Equus caballus XP_001504803.1 (vitelline membrane outer layer protein 1 homolog)

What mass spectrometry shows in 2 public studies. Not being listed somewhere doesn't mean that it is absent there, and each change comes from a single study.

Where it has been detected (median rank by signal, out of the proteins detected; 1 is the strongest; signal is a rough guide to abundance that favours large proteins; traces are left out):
conceptus  no. 360 of 730 (1 study)

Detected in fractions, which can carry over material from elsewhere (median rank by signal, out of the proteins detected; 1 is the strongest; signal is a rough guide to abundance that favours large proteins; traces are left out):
uterine fluid, extracellular vesicles  no. 260 of 950 (1 study)

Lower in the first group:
embryos of light-breed mares | day 12 vs day 10 of gestation | quantified only in Day 10 (n=5)